**man2a1, Alpha-mannosidase in Danio rerio [A0A0R4IVS5]**

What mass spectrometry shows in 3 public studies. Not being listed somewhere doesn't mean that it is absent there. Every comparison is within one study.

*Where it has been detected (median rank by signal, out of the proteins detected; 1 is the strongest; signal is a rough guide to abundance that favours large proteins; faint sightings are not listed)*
liver; no. 1600 of 5200 (1 study)
larval trunk; no. 3300 of 5700 (1 study)
PAC2 cells; no. 4200 of 6400 (1 study)